Title: Chlamydomonas reinhardtii CHLRE_14g618550v5, SPARK domain-containing protein

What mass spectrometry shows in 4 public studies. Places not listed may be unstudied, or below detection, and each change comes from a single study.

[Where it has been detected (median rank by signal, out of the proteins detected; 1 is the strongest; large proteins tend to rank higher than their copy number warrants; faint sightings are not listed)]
* cultured cells: rank 3700 of 7100 (3 studies, 1500 to 6300)

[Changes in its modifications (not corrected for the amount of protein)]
* S396 phosphorylation (CHLRE_14g618550v5): high light for 24 h vs normal light, in Chlamydomonas reinhardtii cells grown photoautotrophically in TP medium (strains CC-124, CC-125 and CC-4375 IFT46::YFP): 5-fold higher (n=12)
* S756 phosphorylation (CHLRE_14g618550v5): high light for 24 h vs normal light, in Chlamydomonas reinhardtii cells grown photoautotrophically in TP medium (strains CC-124, CC-125 and CC-4375 IFT46::YFP): 2.9-fold higher (n=12)